Title: Inner epidermis of psoriatic lesions versus healthy human skin (rows 1–305 of 610)

Living epidermal layers, excluding the stratum corneum, were laser-microdissected from fixed biopsies of psoriatic plaques and of healthy control skin. In psoriasis, keratinocytes proliferate excessively and take on an inflammatory, wound-like state under the influence of IL-17 and IL-36 family cytokines.

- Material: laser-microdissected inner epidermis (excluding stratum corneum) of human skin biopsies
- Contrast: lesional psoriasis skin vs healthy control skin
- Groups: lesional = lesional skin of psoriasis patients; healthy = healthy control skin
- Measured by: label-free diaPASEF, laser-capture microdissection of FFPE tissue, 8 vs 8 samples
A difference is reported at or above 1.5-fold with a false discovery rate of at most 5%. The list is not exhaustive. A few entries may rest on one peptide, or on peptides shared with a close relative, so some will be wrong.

Of 4985 proteins compared, 260 were higher and 350 lower in “lesional” than in “healthy”.

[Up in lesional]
- S100A9 | 82-fold
- S100A7 | 74-fold
- S100A8 | 55-fold
- KRT16 | 21-fold
- SERPINB3 | 21-fold
- KRT6A | 20-fold
- KRT6B | 15-fold
- TYMP | 14-fold
- KRT17 | 13-fold
- KRT8 | 11-fold
- KRT75 | 10-fold
- AKR1B10 | 8.3-fold
- NPM3 | 5.9-fold
- SLC3A2 | 4.5-fold
- IL36RN | 4.5-fold
- IL36G | 4.5-fold
- STAT1 | 4.5-fold
- IFITM3 | 4.5-fold
- ACTN1 | 4.3-fold
- UBE2L6 | 4.2-fold
- ATP1B1 | 4-fold
- FABP5 | 3.8-fold
- TNC | 3.7-fold
- CRABP2 | 3.7-fold
- HMGCS1 | 3.4-fold
- DSG3 | 3.3-fold
- OAS3 | 3.3-fold
- IGHA1 | 3.2-fold
- LGALS3BP | 3.2-fold
- NAMPT | 3.2-fold
- CARHSP1 | 3.1-fold
- DSC2 | 3.1-fold
- IGKV3D-11 | 3.1-fold
- ETHE1 | 3.1-fold
- PLA2G4B | 2.9-fold
- CORO1A | 2.9-fold
- SAMD9 | 2.8-fold
- PDZK1IP1 | 2.7-fold
- DDX60L | 2.7-fold
- IGLC3 | 2.7-fold
- ORM2 | 2.7-fold
- SUB1 | 2.7-fold
- CERS3 | 2.6-fold
- BSG | 2.6-fold
- YBX1 | 2.5-fold
- DDX21 | 2.5-fold
- VSNL1 | 2.5-fold
- IGKC | 2.5-fold
- A2ML1 | 2.5-fold
- IVL | 2.5-fold
- S100A2 | 2.5-fold
- ZNF598 | 2.5-fold
- FGFBP1 | 2.5-fold
- RRM1 | 2.5-fold
- FSCN1 | 2.4-fold
- HPSE | 2.4-fold
- AASS | 2.4-fold
- KLK10 | 2.4-fold
- TRIM22 | 2.4-fold
- PSME3 | 2.4-fold
- TFRC | 2.3-fold
- WDR73 | 2.3-fold
- TMEM165 | 2.3-fold
- ZNF292 | 2.3-fold
- TRIM4 | 2.3-fold
- EBP | 2.2-fold
- NSDHL | 2.2-fold
- PNP | 2.2-fold
- SAMHD1 | 2.2-fold
- SOD2 | 2.2-fold
- TRAP1 | 2.2-fold
- HSP90AB1 | 2.2-fold
- GBP1 | 2.2-fold
- HYOU1 | 2.2-fold
- INTS10 | 2.2-fold
- MRPL14 | 2.2-fold
- ACLY | 2.2-fold
- HM13 | 2.2-fold
- OCIAD2 | 2.1-fold
- TMEM41B | 2.1-fold
- STAT3 | 2.1-fold
- SRBD1 | 2.1-fold
- LRRC59 | 2.1-fold
- MCM6 | 2.1-fold
- ASNS | 2.1-fold
- STAT2 | 2-fold
- SERPINB1 | 2-fold
- ELOVL1 | 2-fold
- TGM1 | 2-fold
- PSMG1 | 2-fold
- TAP1 | 2-fold
- C19orf53 | 2-fold
- PGAM5 | 2-fold
- PALLD | 2-fold
- TXNDC17 | 2-fold
- SLC2A1 | 2-fold
- HAT1 | 2-fold
- MCM2 | 2-fold
- TARS1 | 2-fold
- HSPH1 | 2-fold
- IFI16 | 2-fold
- PC | 2-fold
- CKAP4 | 2-fold
- DDX5 | 2-fold
- TUBB6 | 1.9-fold
- SLC16A1 | 1.9-fold
- LCP1 | 1.9-fold
- STMN1 | 1.9-fold
- MYO1B | 1.9-fold
- PTDSS2 | 1.9-fold
- HLA-C | 1.9-fold
- G3BP1 | 1.9-fold
- ASF1A | 1.9-fold
- RALB | 1.9-fold
- PSME4 | 1.9-fold
- CASP4 | 1.9-fold
- MVP | 1.9-fold
- SRSF6 | 1.9-fold
- TMCO1 | 1.9-fold
- FOSL2 | 1.9-fold
- CLUH | 1.9-fold
- TLE3 | 1.9-fold
- PARP12 | 1.9-fold
- ABCF2 | 1.9-fold
- CDK1 | 1.9-fold
- DERL1 | 1.9-fold
- PPP1R11 | 1.9-fold
- HSPA5 | 1.8-fold
- CNDP2 | 1.8-fold
- RRBP1 | 1.8-fold
- NUFIP2 | 1.8-fold
- NUP210 | 1.8-fold
- TPT1 | 1.8-fold
- TPM4 | 1.8-fold
- IMPDH2 | 1.8-fold
- DDX39A | 1.8-fold
- HLA-A | 1.8-fold
- SERPINH1 | 1.8-fold
- GART | 1.8-fold
- LUC7L | 1.8-fold
- SPTLC2 | 1.8-fold
- CTSC | 1.8-fold
- MCM5 | 1.8-fold
- CLCA2 | 1.8-fold
- SERPINB13 | 1.8-fold
- PML | 1.8-fold
- KPNA2 | 1.8-fold
- SRPRB | 1.8-fold
- ABCA12 | 1.8-fold
- CKMT1A | 1.8-fold
- PNPO | 1.8-fold
- HIGD1A | 1.8-fold

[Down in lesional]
- MYH14 | 6.4-fold
- FLG2 | 6-fold
- SCIN | 5.9-fold
- KRT2 | 5.9-fold
- GPNMB | 5.6-fold
- KRT77 | 5.3-fold
- CRIP1 | 5.2-fold
- FLG | 5.1-fold
- BCL7C | 4.6-fold
- CLIP2 | 4-fold
- TRIM14 | 4-fold
- SNTB1 | 3.9-fold
- IQCB1 | 3.8-fold
- SERPINA12 | 3.8-fold
- GAN | 3.7-fold
- POSTN | 3.7-fold
- LGALS3 | 3.3-fold
- SUSD2 | 3.2-fold
- AAMDC | 3.2-fold
- MICU1 | 3.2-fold
- AGFG2 | 3.2-fold
- SOD3 | 3.1-fold
- CPQ | 3.1-fold
- FGD6 | 3.1-fold
- PLLP | 3.1-fold
- PMEL | 3.1-fold
- ZFYVE21 | 3.1-fold
- EPHX2 | 3-fold
- BBOX1 | 3-fold
- CLDN1 | 3-fold
- MED30 | 2.9-fold
- SCEL | 2.9-fold
- CTNNA2 | 2.9-fold
- SEPTIN4 | 2.9-fold
- TPPP | 2.9-fold
- DNASE2 | 2.9-fold
- CLCA4 | 2.8-fold
- CRYAB | 2.7-fold
- DDAH1 | 2.7-fold
- DIP2A | 2.7-fold
- ACAT1 | 2.7-fold
- DSC1 | 2.7-fold
- LANCL1 | 2.7-fold
- THEM5 | 2.6-fold
- GATM | 2.6-fold
- FHL1 | 2.6-fold
- PDCD4 | 2.6-fold
- CST6 | 2.6-fold
- TBC1D2B | 2.5-fold
- ASAH1 | 2.5-fold
- GDPD2 | 2.5-fold
- KRT15 | 2.5-fold
- COBL | 2.4-fold
- GSTM2 | 2.4-fold
- HSPA2 | 2.4-fold
- CNTN1 | 2.4-fold
- SIPA1 | 2.4-fold
- RNASE7 | 2.4-fold
- ECM1 | 2.4-fold
- CRIP2 | 2.4-fold
- WEE1 | 2.3-fold
- MAPRE3 | 2.3-fold
- NFIB | 2.3-fold
- ALAD | 2.3-fold
- PRKAB2 | 2.3-fold
- KRT10 | 2.3-fold
- SPTBN2 | 2.3-fold
- MACROD1 | 2.3-fold
- LGALS7 | 2.3-fold
- AHNAK2 | 2.2-fold
- COL6A5 | 2.2-fold
- ECHDC2 | 2.2-fold
- POF1B | 2.2-fold
- KANK2 | 2.2-fold
- CYBRD1 | 2.2-fold
- DAPL1 | 2.2-fold
- SLC35F6 | 2.2-fold
- SELENBP1 | 2.2-fold
- AZGP1 | 2.2-fold
- DOCK10 | 2.2-fold
- H1-0 | 2.2-fold
- DNAJB4 | 2.1-fold
- CAMSAP3 | 2.1-fold
- KRT31 | 2.1-fold
- TUFT1 | 2.1-fold
- CASP14 | 2.1-fold
- PLA2G4F | 2.1-fold
- VAT1 | 2.1-fold
- KAT7 | 2.1-fold
- OARD1 | 2.1-fold
- CDSN | 2.1-fold
- PHF6 | 2.1-fold
- LGALSL | 2.1-fold
- SOD1 | 2.1-fold
- H1-10 | 2.1-fold
- ALOXE3 | 2.1-fold
- GMIP | 2.1-fold
- MOSPD2 | 2.1-fold
- SPTAN1 | 2.1-fold
- CHL1 | 2.1-fold
- KRT1 | 2-fold
- SLC44A2 | 2-fold
- GATA3 | 2-fold
- SH3GLB2 | 2-fold
- PPP1R14C | 2-fold
- MAPRE2 | 2-fold
- LAMA2 | 2-fold
- CSPG4 | 2-fold
- PDLIM2 | 2-fold
- C2orf49 | 2-fold
- KCNAB2 | 2-fold
- PPOX | 2-fold
- BRD1 | 2-fold
- ALDOC | 2-fold
- GLOD4 | 2-fold
- BLMH | 2-fold
- PTER | 2-fold
- EFS | 2-fold
- ACADSB | 2-fold
- PTGR2 | 2-fold
- GSTM3 | 2-fold
- ALDH3A2 | 2-fold
- DNTTIP1 | 1.9-fold
- TUBA3C | 1.9-fold
- PANK4 | 1.9-fold
- SNX21 | 1.9-fold
- FAM98C | 1.9-fold
- DSG1 | 1.9-fold
- KMT2D | 1.9-fold
- GLUD1 | 1.9-fold
- DMAC2L | 1.9-fold
- NES | 1.9-fold
- DMD | 1.9-fold
- LMTK2 | 1.9-fold
- SRGAP2 | 1.9-fold
- SCCPDH | 1.9-fold
- DUSP22 | 1.9-fold
- PDCL | 1.9-fold
- PLCH2 | 1.9-fold
- PDK1 | 1.9-fold
- ABHD10 | 1.9-fold
- FBXL8 | 1.9-fold
- PTPN3 | 1.9-fold
- BDH2 | 1.9-fold
- EIF4A2 | 1.9-fold
- AGO1 | 1.9-fold
- CAT | 1.9-fold
- TMLHE | 1.9-fold
- NAXD | 1.9-fold
- EML2 | 1.9-fold
- DYNLL1 | 1.9-fold
- SERPINB2 | 1.9-fold
- CAMK1 | 1.9-fold

Higher in lesions are S100A7, S100A8 and S100A9, the keratins 6, 16 and 17, and the IL-36 family members IL36G and IL36RN. Interferon-induced proteins are higher too. Terminal differentiation proteins such as filaggrin, filaggrin-2 and keratins 2, 10 and 77 are lower, fitting the disturbed differentiation of psoriatic plaques.